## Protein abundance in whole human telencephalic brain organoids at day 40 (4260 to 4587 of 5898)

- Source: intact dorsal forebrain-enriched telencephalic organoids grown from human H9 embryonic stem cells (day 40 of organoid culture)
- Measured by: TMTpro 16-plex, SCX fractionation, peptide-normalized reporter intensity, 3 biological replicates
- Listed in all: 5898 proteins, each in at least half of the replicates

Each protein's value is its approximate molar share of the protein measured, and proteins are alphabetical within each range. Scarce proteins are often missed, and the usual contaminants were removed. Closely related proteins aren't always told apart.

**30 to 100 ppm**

| gene | description |
| --- | --- |
| ACVR2A | Activin receptor type-2A |
| AFAP1 | Actin filament-associated protein 1 |
| AGPAT5 | 1-acyl-sn-glycerol-3-phosphate acyltransferase epsilon |
| ALG2 | Alpha-1,3/1,6-mannosyltransferase ALG2 |
| ALS2 | Alsin |
| ANAPC7 | Anaphase-promoting complex subunit 7 |
| ANKRD17 | Ankyrin repeat domain-containing protein 17 |
| ANKZF1 | tRNA endonuclease ANKZF1 |
| ANTXR1 | Anthrax toxin receptor 1 |
| APBA1 | Amyloid-beta A4 precursor protein-binding family A member 1 |
| APLP2 | Amyloid beta precursor like protein 2 |
| APPL2 | DCC-interacting protein 13-beta |
| APTX | Aprataxin |
| ATF7IP | Activating transcription factor 7-interacting protein 1 |
| ATP1A2 | Sodium/potassium-transporting ATPase subunit alpha-2 |
| ATP8A2 | Phospholipid-transporting ATPase IB |
| ATP9A | Probable phospholipid-transporting ATPase IIA |
| AURKB | Aurora kinase B |
| AVEN | Cell death regulator Aven |
| B3GAT2 | Galactosylgalactosylxylosylprotein 3-beta-glucuronosyltransferase 2 |
| BAG2 | BAG family molecular chaperone regulator 2 |
| BCL11B | B-cell lymphoma/leukemia 11B |
| BECN1 | Beclin-1 |
| BORCS6 | BLOC-1-related complex subunit 6 |
| BUD13 | BUD13 homolog |
| C6orf89 | Bombesin receptor-activated protein C6orf89 |
| CACTIN | Splicing factor Cactin |
| CACUL1 | CDK2-associated and cullin domain-containing protein 1 |
| CARD19 | Caspase recruitment domain-containing protein 19 |
| CARMIL1 | F-actin-uncapping protein LRRC16A |
| CC2D1B | Coiled-coil and C2 domain-containing protein 1B |
| CCDC177 | Coiled-coil domain-containing protein 177 |
| CCM2 | Cerebral cavernous malformations 2 protein |
| CCNK | Cyclin-K |
| CCNT1 | Cyclin-T1 |
| CDCA7L | Cell division cycle-associated 7-like protein |
| CDK7 | Cyclin-dependent kinase 7 |
| CDKN2C | Cyclin-dependent kinase 4 inhibitor C |
| CDYL | Chromodomain Y-like protein |
| CEP97 | Centrosomal protein of 97 kDa |
| CHKB | Choline/ethanolamine kinase |
| CHN2 | Beta-chimaerin |
| CIR1 | Corepressor interacting with RBPJ 1 |
| CLCN6 | H(+)/Cl(-) exchange transporter 6 |
| CLVS1 | Clavesin-1 |
| CLVS2 | Clavesin-2 |
| CNOT11 | CCR4-NOT transcription complex subunit 11 |
| CNOT6L | CCR4-NOT transcription complex subunit 6-like |
| CNTN2 | Contactin-2 |
| COL6A1 | Collagen alpha-1(VI) chain |
| COLGALT2 | Procollagen galactosyltransferase 2 |
| CPPED1 | Serine/threonine-protein phosphatase CPPED1 |
| CUEDC1 | CUE domain-containing protein 1 |
| DCAF5 | DDB1- and CUL4-associated factor 5 |
| DDX55 | ATP-dependent RNA helicase DDX55 |
| DIMT1 | Dimethyladenosine transferase |
| DMTN | Dematin |
| DNAJC10 | DnaJ homolog subfamily C member 10 |
| DNM3 | Dynamin-3 |
| DPH5 | Diphthine methyl ester synthase |
| DPP9 | Dipeptidyl peptidase 9 |
| DYNC1H1 | Cytoplasmic dynein 1 heavy chain 1 |
| ENDOD1 | Endonuclease domain-containing 1 protein |
| EP300 | Histone acetyltransferase p300 |
| ERBIN | Erbin |
| ERCC1 | DNA excision repair protein ERCC-1 |
| ERCC5 | DNA excision repair protein ERCC-5 |
| ESYT2 | Extended synaptotagmin-2 |
| ETV6 | Transcription factor ETV6 |
| EVI5L | EVI5-like protein |
| FARS2 | Phenylalanine--tRNA ligase, mitochondrial |
| FBXO7 | F-box only protein 7 |
| FCHO2 | F-BAR domain only protein 2 |
| FHIP2A | FHF complex subunit HOOK interacting protein 2A |
| FKBP7 | Peptidyl-prolyl cis-trans isomerase FKBP7 |
| FOXJ2 | Forkhead box protein J2 |
| GAS7 | Growth arrest-specific protein 7 |
| GDAP2 | Ganglioside-induced differentiation-associated protein 2 |
| GFM2 | Ribosome-releasing factor 2, mitochondrial |
| GGA3 | ADP-ribosylation factor-binding protein GGA3 |
| GID8 | Glucose-induced degradation protein 8 homolog |
| GMEB1 | Glucocorticoid modulatory element-binding protein 1 |
| GNPAT | Dihydroxyacetone phosphate acyltransferase |
| GPCPD1 | Glycerophosphocholine phosphodiesterase GPCPD1 |
| GRAMD1A | Protein Aster-A |
| HACL1 | 2-hydroxyacyl-CoA lyase 1 |
| HAUS3 | HAUS augmin-like complex subunit 3 |
| HAUS5 | HAUS augmin-like complex subunit 5 |
| HAUS6 | HAUS augmin-like complex subunit 6 |
| HAUS8 | HAUS augmin-like complex subunit 8 |
| HEATR1 | HEAT repeat-containing protein 1 |
| IDS | Iduronate 2-sulfatase |
| INPP5F | Phosphatidylinositide phosphatase SAC2 |
| ITGA6 | Integrin alpha-6 |
| ITGB8 | Integrin beta-8 |
| KBTBD2 | Kelch repeat and BTB domain-containing protein 2 |
| KIF15 | Kinesin-like protein KIF15 |
| KIFC1 | Kinesin-like protein KIFC1 |
| KLHL11 | Kelch-like protein 11 |
| KMT2A | Histone-lysine N-methyltransferase 2A |
| KNTC1 | Kinetochore-associated protein 1 |
| KRT19 | Keratin, type I cytoskeletal 19 |
| LEMD3 | Inner nuclear membrane protein Man1 |
| LIMK1 | LIM domain kinase 1 |
| LMF1 | Lipase maturation factor 1 |
| LRRC4 | Leucine-rich repeat-containing protein 4 |
| MADD | MAP kinase-activating death domain protein |
| MARK1 | Serine/threonine-protein kinase MARK1 |
| MARK2 | Serine/threonine-protein kinase MARK2 |
| MCUR1 | Mitochondrial calcium uniporter regulator 1 |
| MED17 | Mediator of RNA polymerase II transcription subunit 17 |
| MED23 | Mediator of RNA polymerase II transcription subunit 23 |
| MEN1 | Menin |
| MEX3D | RNA-binding protein MEX3D |
| MICAL3 | [F-actin]-monooxygenase MICAL3 |
| MIER1 | Mesoderm induction early response protein 1 |
| MKRN2 | E3 ubiquitin-protein ligase makorin-2 |
| MMP15 | Matrix metalloproteinase-15 |
| MNT | Max-binding protein MNT |
| MORN4 | MORN repeat-containing protein 4 |
| MOXD1 | DBH-like monooxygenase protein 1 |
| MRAS | Ras-related protein M-Ras |
| MRPL14 | Large ribosomal subunit protein uL14m |
| MRPL24 | Large ribosomal subunit protein uL24m |
| MRPS26 | Small ribosomal subunit protein mS26 |
| MTMR14 | Phosphatidylinositol-3,5-bisphosphate 3-phosphatase MTMR14 |
| MTMR2 | Phosphatidylinositol-3,5-bisphosphate 3-phosphatase MTMR2 |
| MTNAP1 | Mitochondrial nucleoid-associated protein 1 |
| MVB12A | Multivesicular body subunit 12A |
| NARF | Nuclear prelamin A recognition factor |
| NECAB2 | N-terminal EF-hand calcium-binding protein 2 |
| NECAP2 | Adaptin ear-binding coat-associated protein 2 |
| NEMP1 | Nuclear envelope integral membrane protein 1 |
| NF1 | Neurofibromin |
| NISCH | Nischarin |
| NR2C2AP | Nuclear receptor 2C2-associated protein |
| NSMCE1 | Non-structural maintenance of chromosomes element 1 homolog |
| NUB1 | NEDD8 ultimate buster 1 |
| OPCML | Opioid-binding protein/cell adhesion molecule |
| ORC2 | Origin recognition complex subunit 2 |
| OSBPL11 | Oxysterol-binding protein-related protein 11 |
| OSGEPL1 | tRNA N6-adenosine threonylcarbamoyltransferase, mitochondrial |
| OTUD5 | OTU domain-containing protein 5 |
| PALM3 | Paralemmin-3 |
| PARP2 | Poly [ADP-ribose] polymerase 2 |
| PCBP4 | Poly(rC)-binding protein 4 |
| PCYT1A | Choline-phosphate cytidylyltransferase A |
| PDE7A | High affinity 3',5'-cyclic-AMP phosphodiesterase 7A |
| PDGFC | Platelet-derived growth factor C |
| PDK2 | [Pyruvate dehydrogenase (acetyl-transferring)] kinase isozyme 2, mitochondrial |
| PHF21B | PHD finger protein 21B |
| PIGK | GPI-anchor transamidase |
| PIK3C2B | Phosphatidylinositol 4-phosphate 3-kinase C2 domain-containing subunit beta |
| PIK3R1 | Phosphatidylinositol 3-kinase regulatory subunit alpha |
| PINX1 | PIN2/TERF1-interacting telomerase inhibitor 1 |
| PITPNM1 | Membrane-associated phosphatidylinositol transfer protein 1 |
| PLCL2 | Inactive phospholipase C-like protein 2 |
| PLEKHO2 | Pleckstrin homology domain-containing family O member 2 |
| PNMA1 | Paraneoplastic antigen Ma1 |
| POLR3D | DNA-directed RNA polymerase III subunit RPC4 |
| POLR3E | DNA-directed RNA polymerase III subunit RPC5 |
| PPP1R3F | Protein phosphatase 1 regulatory subunit 3F |
| PPP6R1 | Serine/threonine-protein phosphatase 6 regulatory subunit 1 |
| PRIM2 | DNA primase large subunit |
| PUM2 | Pumilio homolog 2 |
| PUS1 | Pseudouridylate synthase 1 homolog |
| PXMP4 | Peroxisomal membrane protein 4 |
| PYGO1 | Pygopus homolog 1 |
| PYGO2 | Pygopus homolog 2 |
| R3HCC1 | R3H and coiled-coil domain-containing protein 1 |
| R3HDM1 | R3H domain-containing protein 1 |
| RABEP2 | Rab GTPase-binding effector protein 2 |
| RBMXL1 | RNA binding motif protein, X-linked-like-1 |
| RCHY1 | RING finger and CHY zinc finger domain-containing protein 1 |
| RCOR3 | REST corepressor 3 |
| RFTN2 | Raftlin-2 |
| RGS6 | Regulator of G-protein signaling 6 |
| RMC1 | Regulator of MON1-CCZ1 complex |
| RNF121 | E3 ubiquitin ligase RNF121 |
| RPUSD2 | Pseudouridylate synthase RPUSD2 |
| RRS1 | Ribosome biogenesis regulatory protein homolog |
| RYBP | RING1 and YY1-binding protein |
| S100A11 | Protein S100-A11 |
| SBF2 | Myotubularin-related protein 13 |
| SCG3 | Secretogranin-3 |
| SCYL2 | SCY1-like protein 2 |
| SDC3 | Syndecan-3 |
| SEPTIN4 | Septin-4 |
| SETD1A | Histone-lysine N-methyltransferase SETD1A |
| SEZ6 | Seizure protein 6 homolog |
| SFXN4 | Sideroflexin-4 |
| SGPP1 | Sphingosine-1-phosphate phosphatase 1 |
| SH3BP4 | SH3 domain-binding protein 4 |
| SIRT3 | NAD-dependent protein deacetylase sirtuin-3, mitochondrial |
| SLC27A1 | Long-chain fatty acid transport protein 1 |
| SLC30A6 | Zinc transporter 6 |
| SLC9A7 | Sodium/hydrogen exchanger 7 |
| SMARCA2 | SWI/SNF-related matrix-associated actin-dependent regulator of chromatin subfamily A member 2 |
| SMG1 | Serine/threonine-protein kinase SMG1 |
| SNTB2 | Beta-2-syntrophin |
| SORBS2 | Sorbin and SH3 domain-containing protein 2 |
| SOS1 | Son of sevenless homolog 1 |
| SPDL1 | Protein Spindly |
| SPIRE1 | Protein spire homolog 1 |
| SPOCK1 | Testican-1 |
| STK32C | Serine/threonine-protein kinase 32C |
| SUFU | Suppressor of fused homolog |
| SYT7 | Synaptotagmin-7 |
| TAF4 | Transcription initiation factor TFIID subunit 4 |
| TAOK2 | Serine/threonine-protein kinase TAO2 |
| TCF12 | Transcription factor 12 |
| TCF20 | Transcription factor 20 |
| TCF4 | Transcription factor 4 |
| TDRD3 | Tudor domain-containing protein 3 |
| TERF1 | Telomeric repeat-binding factor 1 |
| TK1 | Thymidine kinase, cytosolic |
| TK2 | Thymidine kinase 2, mitochondrial |
| TMEM115 | Transmembrane protein 115 |
| TMEM121B | Transmembrane protein 121B |
| TMEM223 | Transmembrane protein 223 |
| TMOD2 | Tropomodulin-2 |
| TOM1L2 | TOM1-like protein 2 |
| TOP3B | DNA topoisomerase 3-beta-1 |
| TRAPPC12 | Trafficking protein particle complex subunit 12 |
| TRAPPC13 | Trafficking protein particle complex subunit 13 |
| TRIP4 | Activating signal cointegrator 1 |
| TTC19 | Tetratricopeptide repeat protein 19, mitochondrial |
| TTC4 | Tetratricopeptide repeat protein 4 |
| UBE2F | NEDD8-conjugating enzyme UBE2F |
| UBTD2 | Ubiquitin domain-containing protein 2 |
| ULK3 | Serine/threonine-protein kinase ULK3 |
| USP4 | Ubiquitin carboxyl-terminal hydrolase 4 |
| UTP14A | U3 small nucleolar RNA-associated protein 14 homolog A |
| UTP6 | U3 small nucleolar RNA-associated protein 6 homolog |
| VCPIP1 | Deubiquitinating protein VCPIP1 |
| VGF | Neurosecretory protein VGF |
| VPS35L | VPS35 endosomal protein-sorting factor-like |
| VPS41 | Vacuolar protein sorting-associated protein 41 homolog |
| WDHD1 | WD repeat and HMG-box DNA-binding protein 1 |
| WDR54 | WD repeat-containing protein 54 |
| WDSUB1 | WD repeat, SAM and U-box domain-containing protein 1 |
| XRN2 | 5'-3' exoribonuclease 2 |
| YBX2 | Y-box-binding protein 2 |
| YOD1 | Ubiquitin thioesterase OTU1 |
| ZC3H7B | Zinc finger CCCH domain-containing protein 7B |
| ZEB1 | Zinc finger E-box-binding homeobox 1 |
| ZER1 | Protein zer-1 homolog |
| ZFAND5 | AN1-type zinc finger protein 5 |
| ZFYVE27 | Protrudin |
| ZNF316 | Zinc finger protein 316 |
| ZNF330 | Zinc finger protein 330 |
| ZNF771 | Zinc finger protein 771 |
| ZNF800 | Zinc finger protein 800 |
| ZNHIT2 | Zinc finger HIT domain-containing protein 2 |
| ZYG11B | Protein zyg-11 homolog B |

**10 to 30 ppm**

| gene name | protein name |
| --- | --- |
| ACTR8 | Actin-related protein 8 |
| AKAP1 | A-kinase anchor protein 1, mitochondrial |
| ARHGEF11 | Rho guanine nucleotide exchange factor 11 |
| ARPC1B | Actin-related protein 2/3 complex subunit 1B |
| BLOC1S3 | Biogenesis of lysosome-related organelles complex 1 subunit 3 |
| CAMK2A | Calcium/calmodulin-dependent protein kinase type II subunit alpha |
| CBFA2T2 | Protein CBFA2T2 |
| CBLL1 | E3 ubiquitin-protein ligase Hakai |
| CDR2L | Cerebellar degeneration-related protein 2-like |
| CEP131 | Centrosomal protein of 131 kDa |
| CHD1 | Chromodomain-helicase-DNA-binding protein 1 |
| CLASRP | CLK4-associating serine/arginine rich protein |
| DDX49 | Probable ATP-dependent RNA helicase DDX49 |
| DYNC1I1 | Cytoplasmic dynein 1 intermediate chain 1 |
| EIF2AK4 | eIF-2-alpha kinase GCN2 |
| EIF4ENIF1 | Eukaryotic translation initiation factor 4E transporter |
| ELOA | Elongin-A |
| ERCC4 | DNA repair endonuclease XPF |
| FBXO21 | F-box only protein 21 |
| GLCE | D-glucuronyl C5-epimerase |
| GPAT4 | Glycerol-3-phosphate acyltransferase 4 |
| GPATCH4 | G patch domain-containing protein 4 |
| GXYLT1 | Glucoside xylosyltransferase 1 |
| HAUS1 | HAUS augmin-like complex subunit 1 |
| HERC4 | Probable E3 ubiquitin-protein ligase HERC4 |
| HIRA | Protein HIRA |
| HIRIP3 | HIRA-interacting protein 3 |
| HSCB | Iron-sulfur cluster co-chaperone protein HscB |
| IFT70A | Intraflagellar transport protein 70A |
| IMPDH1 | Inosine-5'-monophosphate dehydrogenase 1 |
| INTS9 | Integrator complex subunit 9 |
| KDM2A | Lysine-specific demethylase 2A |
| LAMB2 | Laminin subunit beta-2 |
| LRRC1 | Leucine-rich repeat-containing protein 1 |
| LTBP1 | Latent-transforming growth factor beta-binding protein 1 |
| MAPDA | N6-Methyl-AMP deaminase |
| MGARP | Protein MGARP |
| MIPEP | Mitochondrial intermediate peptidase |
| MMUT | Methylmalonyl-CoA mutase, mitochondrial |
| MRPL21 | Large ribosomal subunit protein bL21m |
| MTIF2 | Translation initiation factor IF-2, mitochondrial |
| NTRK3 | NT-3 growth factor receptor |
| OGFOD3 | 2-oxoglutarate and iron-dependent oxygenase domain-containing protein 3 |
| OSTF1 | Osteoclast-stimulating factor 1 |
| PDLIM7 | PDZ and LIM domain protein 7 |
| PHF21A | PHD finger protein 21A |
| PHKB | Phosphorylase b kinase regulatory subunit beta |
| PON2 | Serum paraoxonase/arylesterase 2 |
| POSTN | Periostin |
| PTPN9 | Tyrosine-protein phosphatase non-receptor type 9 |
| RALBP1 | RalA-binding protein 1 |
| RARS2 | Probable arginine--tRNA ligase, mitochondrial |
| RCAN1 | Calcipressin-1 |
| RFXAP | Regulatory factor X-associated protein |
| RGMA | Repulsive guidance molecule A |
| SESN2 | Sestrin-2 |
| SLC25A17 | Peroxisomal membrane protein PMP34 |
| SLX9 | Ribosome biogenesis protein SLX9 homolog |
| SMC6 | Structural maintenance of chromosomes protein 6 |
| SQSTM1 | Sequestosome-1 |
| SRCIN1 | SRC kinase signaling inhibitor 1 |
| TACO1 | Translational activator of cytochrome c oxidase 1 |
| THG1L | Probable tRNA(His) guanylyltransferase |
| TLE4 | Transducin-like enhancer protein 4 |
| TOM1 | Target of Myb1 membrane trafficking protein |
| TRPT1 | tRNA 2'-phosphotransferase 1 |
| USP3 | Ubiquitin carboxyl-terminal hydrolase 3 |
| VPS11 | Vacuolar protein sorting-associated protein 11 homolog |
| WAC | WW domain-containing adapter protein with coiled-coil |
| WDR33 | pre-mRNA 3' end processing protein WDR33 |
| WDR73 | Integrator complex assembly factor WDR73 |
| ZNF672 | Zinc finger protein 672 |
| ZZEF1 | Zinc finger ZZ-type and EF-hand domain-containing protein 1 |